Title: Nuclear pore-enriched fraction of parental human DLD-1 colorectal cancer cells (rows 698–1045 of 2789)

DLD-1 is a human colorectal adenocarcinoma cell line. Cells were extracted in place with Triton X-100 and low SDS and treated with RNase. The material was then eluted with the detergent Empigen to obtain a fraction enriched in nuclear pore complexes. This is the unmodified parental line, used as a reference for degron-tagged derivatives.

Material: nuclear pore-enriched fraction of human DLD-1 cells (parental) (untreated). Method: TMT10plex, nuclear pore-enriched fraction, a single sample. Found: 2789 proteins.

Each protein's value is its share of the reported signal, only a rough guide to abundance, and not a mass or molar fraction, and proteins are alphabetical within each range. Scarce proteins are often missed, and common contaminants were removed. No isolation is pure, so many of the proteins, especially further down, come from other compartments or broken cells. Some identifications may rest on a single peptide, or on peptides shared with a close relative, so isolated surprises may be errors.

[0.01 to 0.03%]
Multidrug resistance-associated protein 1 (ABCC1): annotated in: cell membrane and basolateral cell membrane; 3-ketoacyl-CoA thiolase, peroxisomal (ACAA1): annotated in: peroxisome; Acetyl-CoA acetyltransferase, mitochondrial (ACAT1): annotated in: mitochondrion; ATP-citrate synthase (ACLY): annotated in: cytoplasm and cytosol; Actin-related protein 5 (ACTR5): annotated in: nucleus and cytoplasm; Anterior gradient protein 2 homolog (AGR2): annotated in: secreted and endoplasmic reticulum; Protein ELYS (AHCTF1): annotated in: cytoplasm and nucleus; Anaphase-promoting complex subunit 1 (ANAPC1); Ankyrin repeat domain-containing protein 11 (ANKRD11): annotated in: nucleus; Anillin (ANLN): annotated in: nucleus and cytoplasm; AP-2 complex subunit alpha-1 (AP2A1): annotated in: cell membrane and membrane; DNA dC->dU-editing enzyme APOBEC-3B (APOBEC3B): annotated in: nucleus; AT-rich interactive domain-containing protein 1B (ARID1B): annotated in: nucleus; AT-rich interactive domain-containing protein 4B (ARID4B): annotated in: nucleus and cytoplasm; Aspartyl/asparaginyl beta-hydroxylase (ASPH): annotated in: endoplasmic reticulum and sarcoplasmic reticulum membrane; ATP synthase F(1) complex subunit beta, mitochondrial (ATP5F1B): annotated in: mitochondrion; V-type proton ATPase catalytic subunit A (ATP6V1A): annotated in: cytoplasm and cytosol; BRCA1-associated RING domain protein 1 (BARD1): annotated in: nucleus; HMG box transcription factor BBX (BBX): annotated in: nucleus; Ribosome biogenesis protein BOP1 (BOP1): annotated in: nucleus and nucleolus; Breast cancer type 1 susceptibility protein (BRCA1): annotated in: nucleus and chromosome; Bromodomain-containing protein 1 (BRD1): annotated in: nucleus and chromosome; Bromodomain-containing protein 3 (BRD3): annotated in: nucleus and chromosome; Bromodomain-containing protein 7 (BRD7): annotated in: nucleus and chromosome; Bromodomain-containing protein 9 (BRD9): annotated in: nucleus; Ribosome biogenesis protein BRX1 homolog (BRIX1): annotated in: nucleus and nucleolus; Peregrin (BRPF1): annotated in: nucleus and chromosome.
TATA-binding protein-associated factor 172 (BTAF1): annotated in: nucleus; C2 domain-containing protein 5 (C2CD5): annotated in: cytoplasmic vesicle membrane and cytoplasm; Caspase activity and apoptosis inhibitor 1 (CAAP1); Calcineurin-binding protein cabin-1 (CABIN1): annotated in: nucleus; Peripheral plasma membrane protein CASK (CASK): annotated in: nucleus and cytoplasm; Chromobox protein homolog 1 (CBX1): annotated in: nucleus; Chromobox protein homolog 2 (CBX2): annotated in: nucleus and chromosome; E3 SUMO-protein ligase CBX4 (CBX4): annotated in: nucleus; Coiled-coil and C2 domain-containing protein 1A (CC2D1A): annotated in: cytoplasm and nucleus; CCN family member 2 (CCN2): annotated in: secreted and extracellular space; Cyclin-T1 (CCNT1): annotated in: nucleus; T-complex protein 1 subunit delta (CCT4): annotated in: cytoplasm and melanosome; CD2 antigen cytoplasmic tail-binding protein 2 (CD2BP2): annotated in: cytoplasm and nucleus; Parafibromin (CDC73): annotated in: nucleus; Cyclin-dependent kinase 1 (CDK1): annotated in: nucleus and cytoplasm; CDK5 regulatory subunit-associated protein 2 (CDK5RAP2): annotated in: cytoplasm and cytoskeleton; Centromere protein U (CENPU): annotated in: cytoplasm and nucleus; Centrosomal protein of 131 kDa (CEP131): annotated in: cytoplasm and cytoskeleton; Centrosomal protein of 170 kDa (CEP170): annotated in: cytoplasm and cytoskeleton; Centrosomal protein of 170 kDa protein B (CEP170B): annotated in: cytoplasm and cytoskeleton; Centrosomal protein of 192 kDa (CEP192): annotated in: cytoplasm and cytoskeleton; Chromatin assembly factor 1 subunit B (CHAF1B): annotated in: nucleus and cytoplasm; Chromodomain-helicase-DNA-binding protein 7 (CHD7): annotated in: nucleus and nucleolus; Polyribonucleotide 5'-hydroxyl-kinase Clp1 (CLP1): annotated in: nucleus; Clathrin light chain A (CLTA): annotated in: cytoplasmic vesicle membrane and membrane; Cap-specific mRNA (nucleoside-2'-O-)-methyltransferase 1 (CMTR1): annotated in: nucleus; Calponin-2 (CNN2).
Protein cordon-bleu (COBL): annotated in: cell membrane and cytoplasm; Coatomer subunit alpha (COPA): annotated in: cytoplasm and Golgi; Cleavage and polyadenylation specificity factor subunit 4 (CPSF4): annotated in: nucleus; Carnitine O-acetyltransferase (CRAT): annotated in: endoplasmic reticulum and peroxisome; Rootletin (CROCC): annotated in: cytoplasm and cytoskeleton; Cleavage stimulation factor subunit 2 (CSTF2): annotated in: nucleus; Cleavage stimulation factor subunit 2 tau variant (CSTF2T): annotated in: nucleus; Cullin-1 (CUL1); Cullin-3 (CUL3): annotated in: nucleus and Golgi; Protein CUSTOS (CUSTOS): annotated in: nucleus; Pre-mRNA-splicing factor CWC22 homolog (CWC22): annotated in: nucleus; Coxsackievirus and adenovirus receptor (CXADR): annotated in: cell membrane and basolateral cell membrane; CXXC-type zinc finger protein 1 (CXXC1): annotated in: nucleus; DAZ-associated protein 1 (DAZAP1): annotated in: cytoplasm and nucleus; DDB1- and CUL4-associated factor 13 (DCAF13): annotated in: nucleus and nucleolus; Dynactin subunit 2 (DCTN2): annotated in: cytoplasm and cytoskeleton; DNA damage-binding protein 2 (DDB2): annotated in: nucleus and chromosome; Spliceosome RNA helicase DDX39B (DDX39B): annotated in: nucleus and cytoplasm; ATP-dependent RNA helicase DDX3Y (DDX3Y): annotated in: cytoplasm and nucleus; ATP-dependent RNA helicase DDX54 (DDX54): annotated in: nucleus and nucleolus; Putative ATP-dependent RNA helicase DHX57 (DHX57); Protein diaphanous homolog 1 (DIAPH1): annotated in: cell membrane and cell projection; DnaJ homolog subfamily A member 1 (DNAJA1): annotated in: membrane and cytoplasm; DnaJ homolog subfamily B member 1 (DNAJB1): annotated in: cytoplasm and nucleus; Dedicator of cytokinesis protein 6 (DOCK6): annotated in: cytoplasm and perinuclear region; E3 ubiquitin-protein ligase DTX3L (DTX3L): annotated in: cytoplasm and nucleus; Cytoplasmic dynein 1 intermediate chain 2 (DYNC1I2): annotated in: cytoplasm and cytoskeleton.
Cytoplasmic dynein 1 light intermediate chain 1 (DYNC1LI1): annotated in: cytoplasm and chromosome; Endothelial differentiation-related factor 1 (EDF1): annotated in: cytoplasm and nucleus; Elongation factor 1-alpha 2 (EEF1A2): annotated in: endoplasmic reticulum; Histone-lysine N-methyltransferase EHMT1 (EHMT1): annotated in: nucleus and chromosome; Histone-lysine N-methyltransferase EHMT2 (EHMT2): annotated in: nucleus and chromosome; Eukaryotic translation initiation factor 2 subunit 1 (EIF2S1): annotated in: cytoplasm and stress granule; Eukaryotic translation initiation factor 3 subunit B (EIF3B): annotated in: cytoplasm and stress granule; Eukaryotic translation initiation factor 3 subunit I (EIF3I): annotated in: cytoplasm; Eukaryotic initiation factor 4A-III (EIF4A3): annotated in: nucleus and cytoplasm; Eukaryotic translation initiation factor 4B (EIF4B); ER membrane protein complex subunit 1 (EMC1): annotated in: endoplasmic reticulum; Protein enabled homolog (ENAH): annotated in: cytoplasm and cytoskeleton; Enhancer of polycomb homolog 2 (EPC2): annotated in: nucleus; General transcription and DNA repair factor IIH helicase subunit XPD (ERCC2): annotated in: nucleus and cytoplasm; Exosome complex component RRP4 (EXOSC2): annotated in: cytoplasm and nucleus; Exosome complex component RRP42 (EXOSC7): annotated in: nucleus and nucleolus; Exosome complex component RRP43 (EXOSC8): annotated in: cytoplasm and nucleus; Exosome complex component RRP45 (EXOSC9): annotated in: cytoplasm and nucleus; Histone-lysine N-methyltransferase EZH2 (EZH2): annotated in: nucleus; Junctional adhesion molecule A (F11R): annotated in: cell junction and tight junction; Constitutive coactivator of PPAR-gamma-like protein 1 (FAM120A): annotated in: cytoplasm and cell membrane; Soluble lamin-associated protein of 75 kDa (FAM169A): annotated in: nucleus; Protein FAM83H (FAM83H): annotated in: cytoplasm and cytoskeleton; Protein FAM98A (FAM98A); FERM, ARHGEF and pleckstrin domain-containing protein 1 (FARP1): annotated in: cell membrane and synapse; Fatty acid synthase (FASN): annotated in: cytoplasm and melanosome; Formin-binding protein 4 (FNBP4).
Fibronectin type-III domain-containing protein 3A (FNDC3A): annotated in: Golgi; Fibronectin type III domain-containing protein 3B (FNDC3B): annotated in: membrane; Protein FRG1 (FRG1): annotated in: nucleus and cajal body; pre-rRNA 2'-O-ribose RNA methyltransferase FTSJ3 (FTSJ3): annotated in: nucleus and nucleolus; Ras GTPase-activating protein-binding protein 1 (G3BP1): annotated in: cytoplasm and cytosol; Ras GTPase-activating protein-binding protein 2 (G3BP2): annotated in: cytoplasm and stress granule; H/ACA ribonucleoprotein complex subunit 1 (GAR1): annotated in: nucleus and nucleolus; Growth/differentiation factor 15 (GDF15): annotated in: secreted; Cytokine-like nuclear factor N-PAC (GLYR1): annotated in: nucleus and chromosome; Guanine nucleotide-binding protein G(I)/G(S)/G(T) subunit beta-1 (GNB1); Guanine nucleotide-binding protein G(I)/G(S)/G(T) subunit beta-2 (GNB2): annotated in: cytoplasm and perinuclear region; Golgin subfamily A member 3 (GOLGA3): annotated in: cytoplasm and Golgi; G patch domain-containing protein 8 (GPATCH8); Glutamate-rich WD repeat-containing protein 1 (GRWD1): annotated in: nucleus and nucleolus; Transcription initiation factor IIE subunit beta (GTF2E2): annotated in: nucleus; General transcription factor IIH subunit 1 (GTF2H1): annotated in: nucleus; 2-hydroxyacyl-CoA lyase 1 (HACL1): annotated in: peroxisome; Vigilin (HDLBP): annotated in: cytoplasm and nucleus; Lymphoid-specific helicase (HELLS): annotated in: nucleus; Huntingtin-interacting protein 1-related protein (HIP1R): annotated in: cytoplasm and perinuclear region; High mobility group protein HMG-I/HMG-Y (HMGA1): annotated in: nucleus and chromosome; Heterogeneous nuclear ribonucleoprotein D-like (HNRNPDL): annotated in: nucleus and cytoplasm; Heterogeneous nuclear ribonucleoprotein H (HNRNPH1): annotated in: nucleus and nucleoplasm; Heterogeneous nuclear ribonucleoprotein U-like protein 1 (HNRNPUL1): annotated in: nucleus; Heat shock protein HSP 90-beta (HSP90AB1): annotated in: cytoplasm and melanosome; Heat shock protein beta-1 (HSPB1): annotated in: cytoplasm and nucleus; 60 kDa heat shock protein, mitochondrial (HSPD1): annotated in: mitochondrion.
10 kDa heat shock protein, mitochondrial (HSPE1): annotated in: mitochondrion; Heat shock protein 105 kDa (HSPH1): annotated in: cytoplasm; Integrin-linked kinase-associated serine/threonine phosphatase 2C (ILKAP): annotated in: cytoplasm; Isochorismatase domain-containing protein 1 (ISOC1); Integrin alpha-V (ITGAV): annotated in: cell membrane and cell junction; Protein ITPRID2 (ITPRID2): annotated in: cytoplasm; Transcription factor JunB (JUNB): annotated in: nucleus; KAT8 regulatory NSL complex subunit 1 (KANSL1): annotated in: nucleus and chromosome; Kinesin-like protein KIF21A (KIF21A): annotated in: cytoplasm and cytoskeleton; Kelch domain-containing protein 4 (KLHDC4); Histone-lysine N-methyltransferase 2A (KMT2A): annotated in: nucleus; Histone-lysine N-methyltransferase 2C (KMT2C): annotated in: nucleus; Histone-lysine N-methyltransferase 2D (KMT2D): annotated in: nucleus; Importin subunit beta-1 (KPNB1): annotated in: cytoplasm and nucleus; Laminin subunit alpha-3 (LAMA3): annotated in: secreted and extracellular space; Laminin subunit beta-3 (LAMB3): annotated in: secreted and extracellular space; La-related protein 1 (LARP1): annotated in: cytoplasm and cytoplasmic granule; LIM and SH3 domain protein 1 (LASP1): annotated in: cytoplasm and cell cortex; L-lactate dehydrogenase B chain (LDHB): annotated in: cytoplasm and mitochondrion; Leukocyte receptor cluster member 8 (LENG8); RNA polymerase-associated protein LEO1 (LEO1): annotated in: nucleus; Protein lin-54 homolog (LIN54): annotated in: nucleus; Lipolysis-stimulated lipoprotein receptor (LSR): annotated in: cell membrane and cell junction; Luc7-like protein 3 (LUC7L3): annotated in: nucleus; Core histone macro-H2A.1 (MACROH2A1): annotated in: nucleus and chromosome; Mitotic spindle assembly checkpoint protein MAD1 (MAD1L1): annotated in: nucleus and chromosome; Membrane-associated guanylate kinase, WW and PDZ domain-containing protein 3 (MAGI3): annotated in: cell membrane and cell junction.
Protein MAK16 homolog (MAK16): annotated in: nucleus and nucleolus; Serine/threonine-protein kinase MARK2 (MARK2): annotated in: cell membrane and cytoplasm; Methyl-CpG-binding domain protein 2 (MBD2): annotated in: nucleus and chromosome; Midasin (MDN1): annotated in: nucleus and nucleolus; Chromatin modification-related protein MEAF6 (MEAF6): annotated in: nucleus and nucleolus; Mediator of RNA polymerase II transcription subunit 13-like (MED13L): annotated in: nucleus; Mediator of RNA polymerase II transcription subunit 15 (MED15): annotated in: cytoplasm and nucleus; Mediator of RNA polymerase II transcription subunit 16 (MED16): annotated in: nucleus; Mediator of RNA polymerase II transcription subunit 23 (MED23): annotated in: nucleus; Mediator of RNA polymerase II transcription subunit 4 (MED4): annotated in: nucleus; Mitotic deacetylase-associated SANT domain protein (MIDEAS): annotated in: nucleus; Protein AF-9 (MLLT3): annotated in: nucleus and chromosome; Mannosyl-oligosaccharide glucosidase (MOGS): annotated in: endoplasmic reticulum; Mortality factor 4-like protein 1 (MORF4L1): annotated in: nucleus; MAGUK p55 subfamily member 7 (MPP7): annotated in: membrane and lateral cell membrane; DNA mismatch repair protein Msh3 (MSH3); Metastasis-associated protein MTA3 (MTA3): annotated in: nucleus and cytoplasm; Microtubule cross-linking factor 1 (MTCL1): annotated in: lateral cell membrane and apical cell membrane; Bifunctional methylenetetrahydrofolate dehydrogenase/cyclohydrolase, mitochondrial (MTHFD2): annotated in: mitochondrion; Microtubule-associated tumor suppressor 1 (MTUS1): annotated in: mitochondrion and Golgi; Mucin-5AC (MUC5AC): annotated in: secreted; Major vault protein (MVP): annotated in: cytoplasm and nucleus; Unconventional myosin-Vb (MYO5B): annotated in: cytoplasm; Unconventional myosin-Vc (MYO5C); Nascent polypeptide-associated complex subunit alpha, muscle-specific form (NACA); Asparagine--tRNA ligase, cytoplasmic (NARS1): annotated in: cytoplasm; Condensin complex subunit 2 (NCAPH): annotated in: nucleus and cytoplasm.
Nck-associated protein 1 (NCKAP1): annotated in: cell membrane and cell projection; Nebulette (NEBL): annotated in: cytoplasm; NF-X1-type zinc finger protein NFXL1 (NFXL1): annotated in: membrane; Na(+)/H(+) exchange regulatory cofactor NHE-RF2 (NHERF2): annotated in: endomembrane system and nucleus; NHS-like protein 1 (NHSL1); Glycylpeptide N-tetradecanoyltransferase 1 (NMT1): annotated in: cytoplasm and cytosol; Carboxyl-terminal PDZ ligand of neuronal nitric oxide synthase protein (NOS1AP): annotated in: cell projection and filopodium; E3 SUMO-protein ligase NSE2 (NSMCE2): annotated in: nucleus and chromosome; Non-structural maintenance of chromosomes element 4 homolog A (NSMCE4A): annotated in: nucleus and chromosome; Outer dense fiber protein 2 (ODF2): annotated in: cytoplasm and cytoskeleton; UDP-N-acetylglucosamine--peptide N-acetylglucosaminyltransferase 110 kDa subunit (OGT): annotated in: nucleus and cytoplasm; Origin recognition complex subunit 2 (ORC2): annotated in: nucleus; Origin recognition complex subunit 3 (ORC3): annotated in: nucleus and chromosome; Bifunctional phosphoribosylaminoimidazole carboxylase/phosphoribosylaminoimidazole succinocarboxamide synthetase (PAICS); Pericentriolar material 1 protein (PCM1): annotated in: cytoplasm and cytoskeleton; 28 kDa heat- and acid-stable phosphoprotein (PDAP1); PDZ and LIM domain protein 7 (PDLIM7): annotated in: cytoplasm and cytoskeleton; Phosphoglycerate kinase 1 (PGK1): annotated in: cytoplasm and cytosol; PHD finger-like domain-containing protein 5A (PHF5A): annotated in: nucleus; PH-interacting protein (PHIP): annotated in: nucleus; PIN2/TERF1-interacting telomerase inhibitor 1 (PINX1): annotated in: nucleus and nucleolus; Plakophilin-4 (PKP4): annotated in: cell junction and desmosome; Pleckstrin homology domain-containing family A member 7 (PLEKHA7): annotated in: cell junction and adherens junction; Serine/threonine-protein kinase PLK1 (PLK1): annotated in: nucleus and chromosome; Procollagen-lysine,2-oxoglutarate 5-dioxygenase 1 (PLOD1): annotated in: rough endoplasmic reticulum membrane; Plastin-1 (PLS1): annotated in: cytoplasm and cell projection; Arginine/serine-rich protein PNISR (PNISR): annotated in: nucleus.
DNA-directed RNA polymerase I subunit RPA49 (POLR1E): annotated in: nucleus and nucleolus; DNA-directed RNA polymerase I subunit RPA43 (POLR1F): annotated in: nucleus and nucleolus; DNA-directed RNA polymerase II subunit RPB2 (POLR2B): annotated in: nucleus; Ribonucleases P/MRP protein subunit POP1 (POP1): annotated in: nucleus and nucleolus; Liprin-alpha-1 (PPFIA1): annotated in: cytoplasm and cell cortex; Peptidyl-prolyl cis-trans isomerase F, mitochondrial (PPIF): annotated in: mitochondrion; Peptidyl-prolyl cis-trans isomerase H (PPIH): annotated in: nucleus and cytoplasm; Peptidyl-prolyl cis-trans isomerase-like 4 (PPIL4): annotated in: nucleus; Neurabin-1 (PPP1R9A): annotated in: cytoplasm and cytoskeleton; Peptidylprolyl isomerase domain and WD repeat-containing protein 1 (PPWD1): annotated in: nucleus; Polyglutamine-binding protein 1 (PQBP1): annotated in: nucleus and cytoplasmic granule; U4/U6 small nuclear ribonucleoprotein Prp31 (PRPF31): annotated in: nucleus and cajal body; Pre-mRNA-splicing factor 38A (PRPF38A): annotated in: nucleus; Pre-mRNA-splicing factor 38B (PRPF38B): annotated in: nucleus; Protein PRRC2A (PRRC2A): annotated in: cytoplasm and nucleus; Periodic tryptophan protein 1 homolog (PWP1): annotated in: nucleus and nucleolus; UV excision repair protein RAD23 homolog B (RAD23B): annotated in: nucleus and cytoplasm; RNA-binding protein 10 (RBM10): annotated in: nucleus; Putative RNA-binding protein 15B (RBM15B): annotated in: nucleus and nucleoplasm; Splicing factor 45 (RBM17): annotated in: nucleus; Probable RNA-binding protein 19 (RBM19): annotated in: nucleus and nucleolus; Pre-mRNA-splicing factor RBM22 (RBM22): annotated in: nucleus and cytoplasm; RNA-binding protein 27 (RBM27): annotated in: cytoplasm and nucleus; RNA-binding protein 6 (RBM6): annotated in: nucleus; RNA 3'-terminal phosphate cyclase-like protein (RCL1): annotated in: nucleus and nucleolus; E3 ubiquitin-protein ligase RING2 (RNF2): annotated in: nucleus and cytoplasm; Rho-associated protein kinase 2 (ROCK2): annotated in: cytoplasm and cell membrane.
Replication protein A 32 kDa subunit (RPA2): annotated in: nucleus and pml body; Large ribosomal subunit protein uL1 (RPL10A): annotated in: cytoplasm; Large ribosomal subunit protein eL14 (RPL14): annotated in: cytoplasm; Large ribosomal subunit protein uL15 (RPL27A): annotated in: cytoplasm; Large ribosomal subunit protein eL28 (RPL28): annotated in: cytoplasm; Large ribosomal subunit protein uL10 (RPLP0): annotated in: nucleus and cytoplasm; Large ribosomal subunit protein P1 (RPLP1); Large ribosomal subunit protein P2 (RPLP2); Small ribosomal subunit protein eS19 (RPS19): annotated in: cytoplasm and nucleus; Small ribosomal subunit protein eS6 (RPS6): annotated in: cytoplasm and nucleus; Ras-responsive element-binding protein 1 (RREB1): annotated in: nucleus; RRP15-like protein (RRP15); Lysine-specific demethylase 9 (RSBN1): annotated in: nucleus; Arginine/serine-rich coiled-coil protein 2 (RSRC2); RNA polymerase-associated protein RTF1 homolog (RTF1): annotated in: nucleus and nucleoplasm; Runt-related transcription factor 2 (RUNX2): annotated in: nucleus and cytoplasm; Protein SCAF11 (SCAF11): annotated in: nucleus; Protein scribble homolog (SCRIB): annotated in: cell membrane and cell junction; Probable helicase senataxin (SETX): annotated in: nucleus and nucleoplasm; Splicing factor 1 (SF1): annotated in: nucleus; Splicing factor 3A subunit 2 (SF3A2): annotated in: nucleus; SH3 domain-binding protein 4 (SH3BP4): annotated in: membrane and clathrin-coated pit; SHC SH2 domain-binding protein 1 (SHCBP1): annotated in: midbody and cytoplasm; Serine hydroxymethyltransferase, mitochondrial (SHMT2): annotated in: mitochondrion and cytoplasm; Protein Shroom2 (SHROOM2): annotated in: apical cell membrane and cell junction; Protein Shroom3 (SHROOM3): annotated in: cell junction and adherens junction; Superkiller complex protein 8 (SKIC8): annotated in: nucleus and cytoplasm.
Solute carrier family 12 member 2 (SLC12A2): annotated in: basolateral cell membrane; Solute carrier family 2, facilitated glucose transporter member 1 (SLC2A1): annotated in: cell membrane and melanosome; SWI/SNF-related matrix-associated actin-dependent regulator of chromatin subfamily A-like protein 1 (SMARCAL1): annotated in: nucleus; SWI/SNF-related matrix-associated actin-dependent regulator of chromatin subfamily B member 1 (SMARCB1): annotated in: nucleus; SWI/SNF-related matrix-associated actin-dependent regulator of chromatin subfamily D member 2 (SMARCD2): annotated in: nucleus; Survival of motor neuron-related-splicing factor 30 (SMNDC1): annotated in: nucleus and cajal body; Acid sphingomyelinase-like phosphodiesterase 3b (SMPDL3B): annotated in: secreted and cell membrane; U1 small nuclear ribonucleoprotein C (SNRPC): annotated in: nucleus; Sorbin and SH3 domain-containing protein 1 (SORBS1): annotated in: cell junction and adherens junction; SPATS2-like protein (SPATS2L): annotated in: cytoplasm and nucleus; Spectrin beta chain, non-erythrocytic 2 (SPTBN2): annotated in: cytoplasm and cytoskeleton; Sequestosome-1 (SQSTM1): annotated in: cytoplasmic vesicle and autophagosome; SRSF protein kinase 1 (SRPK1): annotated in: cytoplasm and nucleus; Signal recognition particle receptor subunit alpha (SRPRA): annotated in: endoplasmic reticulum; Serrate RNA effector molecule homolog (SRRT): annotated in: nucleus and nucleoplasm; Serine/arginine-rich splicing factor 10 (SRSF10): annotated in: nucleus and cytoplasm; Serine/arginine-rich splicing factor 5 (SRSF5): annotated in: nucleus; Single-stranded DNA-binding protein, mitochondrial (SSBP1): annotated in: mitochondrion; Stress-induced-phosphoprotein 1 (STIP1): annotated in: cytoplasm and nucleus; Small ubiquitin-related modifier 1 (SUMO1): annotated in: nucleus and cytoplasm; SUN domain-containing protein 1 (SUN1): annotated in: nucleus; Histone-lysine N-methyltransferase SUV39H2 (SUV39H2): annotated in: nucleus and chromosome; Transcription initiation factor TFIID subunit 2 (TAF2): annotated in: nucleus; Transcription initiation factor TFIID subunit 3 (TAF3): annotated in: nucleus; Serine/threonine-protein kinase TAO1 (TAOK1): annotated in: cytoplasm; Tax1-binding protein 1 (TAX1BP1): annotated in: cytoplasm and mitochondrion; TBC1 domain family member 10B (TBC1D10B): annotated in: cytoplasm and cell membrane.
F-box-like/WD repeat-containing protein TBL1XR1 (TBL1XR1): annotated in: nucleus; Transducin beta-like protein 2 (TBL2); Transcription factor 20 (TCF20): annotated in: nucleus; Terminal nucleotidyltransferase 4B (TENT4B): annotated in: nucleus and nucleolus; Tuftelin-interacting protein 11 (TFIP11): annotated in: cytoplasm and nucleus; Thymocyte nuclear protein 1 (THYN1): annotated in: nucleus; Tight junction protein ZO-3 (TJP3): annotated in: cell membrane and cell junction; Serine/threonine-protein kinase tousled-like 1 (TLK1): annotated in: nucleus; Serine/threonine-protein kinase tousled-like 2 (TLK2): annotated in: nucleus and nucleoplasm; Translation machinery-associated protein 16 (TMA16): annotated in: nucleus; Tenascin (TNC): annotated in: secreted and extracellular space; Torsin-1A-interacting protein 1 (TOR1AIP1): annotated in: nucleus; TOX high mobility group box family member 4 (TOX4): annotated in: nucleus and chromosome; Tubulin beta-3 chain (TUBB3): annotated in: cytoplasm and cytoskeleton; Tubulin beta-4B chain (TUBB4B): annotated in: cytoplasm and cytoskeleton; Tubulin beta-6 chain (TUBB6): annotated in: cytoplasm and cytoskeleton; Alpha-taxilin (TXLNA); Gamma-taxilin (TXLNG): annotated in: nucleus and cytoplasm; Ubinuclein-1 (UBN1): annotated in: nucleus and nucleoplasm; Ubinuclein-2 (UBN2); Upstream-binding protein 1 (UBP1): annotated in: nucleus; UTP--glucose-1-phosphate uridylyltransferase (UGP2): annotated in: cytoplasm; E3 ubiquitin-protein ligase UHRF2 (UHRF2): annotated in: nucleus and chromosome; Regulator of nonsense transcripts 1 (UPF1): annotated in: cytoplasm and p-body; Ubiquitin carboxyl-terminal hydrolase 36 (USP36): annotated in: nucleus and nucleolus; USP6 N-terminal-like protein (USP6NL): annotated in: Golgi and cytoplasmic vesicle; Something about silencing protein 10 (UTP3): annotated in: nucleus and nucleolus.
Vasodilator-stimulated phosphoprotein (VASP): annotated in: cytoplasm and cytoskeleton; Actin-binding protein WASF2 (WASF2): annotated in: cytoplasm and cytoskeleton; WW domain-binding protein 11 (WBP11): annotated in: nucleus and cytoplasm; WD repeat and HMG-box DNA-binding protein 1 (WDHD1): annotated in: nucleus and nucleoplasm; WD repeat-containing protein 11 (WDR11): annotated in: cytoplasm and cytoskeleton; WD repeat-containing protein 89 (WDR89); Protein Wiz (WIZ): annotated in: nucleus; DNA repair protein complementing XP-C cells (XPC): annotated in: nucleus and chromosome; 5'-3' exoribonuclease 1 (XRN1): annotated in: cytoplasm; Tyrosine--tRNA ligase, mitochondrial (YARS2): annotated in: mitochondrion; YEATS domain-containing protein 2 (YEATS2): annotated in: nucleus; Tyrosine-protein kinase Yes (YES1): annotated in: cell membrane and cytoplasm; YTH domain-containing family protein 2 (YTHDF2): annotated in: cytoplasm and cytosol; YTH domain-containing family protein 3 (YTHDF3): annotated in: cytoplasm and cytosol; Transcriptional repressor protein YY1 (YY1): annotated in: nucleus; Zinc finger and BTB domain-containing protein 7B (ZBTB7B): annotated in: nucleus; Zinc finger CCCH domain-containing protein 14 (ZC3H14): annotated in: nucleus and cytoplasm; Zinc finger CCCH domain-containing protein 18 (ZC3H18): annotated in: nucleus; Zinc finger MYM-type protein 3 (ZMYM3): annotated in: nucleus; Zinc finger protein 217 (ZNF217): annotated in: nucleus; Zinc finger protein 318 (ZNF318): annotated in: nucleus; DBIRD complex subunit ZNF326 (ZNF326): annotated in: nucleus; Zinc finger protein 609 (ZNF609): annotated in: nucleus; Zinc finger protein 687 (ZNF687): annotated in: cytoplasm and nucleus.